**ppl, Periplakin in Xenopus tropicalis [A0A6I8RZW6]**

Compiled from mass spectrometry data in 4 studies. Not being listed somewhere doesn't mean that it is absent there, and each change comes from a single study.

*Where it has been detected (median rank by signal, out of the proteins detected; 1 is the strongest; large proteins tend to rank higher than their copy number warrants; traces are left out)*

- stratum corneum  #6 of 290 (1 study)
- toe tip with claw  #150 of 2100 (1 study)
- toe tip  #170 of 2300 (1 study)
- back skin  #410 of 2100 (1 study)
- embryo  #980 of 1900 (1 study)

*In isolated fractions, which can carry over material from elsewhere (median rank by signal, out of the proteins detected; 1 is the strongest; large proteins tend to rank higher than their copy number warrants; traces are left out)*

- skin, stratum corneum  #17 of 1200 (1 study)

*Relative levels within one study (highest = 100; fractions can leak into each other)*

- toe tip with claw 100, toe tip 89, back skin 24

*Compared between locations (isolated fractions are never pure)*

- Xenopus tropicalis; clawed inner toe tips vs back skin: 3.8× higher (n=3)